Title: TIC22 Protein TIC 22, chloroplastic, Arabidopsis thaliana

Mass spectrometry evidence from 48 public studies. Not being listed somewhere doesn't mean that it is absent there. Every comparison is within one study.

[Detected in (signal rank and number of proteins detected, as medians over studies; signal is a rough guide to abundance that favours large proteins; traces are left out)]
rosette [rank 1000 of 3800 (3 studies, 850 to 1300)]
shoot [rank 1400 of 4400 (5 studies, 750 to 2400)]
whole plant [rank 1500 of 4600 (5 studies, 1300 to 3300)]
seedling [rank 1400 of 3800 (18 studies, middle half 950 to 1500)]
seed [rank 2000 of 7800 (1 study)]
leaf [rank 1300 of 3100 (8 studies, middle half 1000 to 1400)]
leaf epidermis (Arabidopsis thaliana with Fusarium graminearum) [rank 1600 of 3600 (1 study)]
seedling (Arabidopsis thaliana with Actinacidiphila cocklensis) [rank 1300 of 2400 (1 study)]
seedling (Arabidopsis thaliana with Actinacidiphila bryophytorum) [rank 1300 of 2400 (1 study)]
root [rank 2400 of 6600 (5 studies, 2200 to 3100)]
leaf epidermis [rank 1900 of 3700 (1 study)]
cultured cells [rank 1900 of 3500 (3 studies, 1500 to 2900)]
cell suspension culture [rank 2400 of 4800 (1 study)]

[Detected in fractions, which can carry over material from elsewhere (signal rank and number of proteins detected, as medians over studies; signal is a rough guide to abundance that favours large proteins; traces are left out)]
shoot, thylakoids [rank 620 of 2600 (1 study)]
chloroplasts [rank 800 of 3700 (1 study)]
leaf, thylakoid membranes [rank 610 of 2000 (1 study)]

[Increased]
24 h white light vs 0 h (etiolated), in whole seedlings of Arabidopsis thaliana Col-0 grown 3 days in the dark: 3.2-fold (n=3)
48 h white light vs 0 h (etiolated), in whole seedlings of Arabidopsis thaliana Col-0 grown 3 days in the dark: 4.1-fold (n=3)
72 h white light vs 0 h (etiolated), in whole seedlings of Arabidopsis thaliana Col-0 grown 3 days in the dark: 6-fold (n=3)
96 h white light vs 0 h (etiolated), in whole seedlings of Arabidopsis thaliana Col-0 grown 3 days in the dark: 5.5-fold (n=3)

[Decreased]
lincomycin vs untreated, in Col-0, in 6-day-old Arabidopsis thaliana Col-0 seedlings: 2-fold (n=3)
carbon starvation vs control with carbon, in Arabidopsis thaliana Col-0 plants: 1.6-fold (n=4)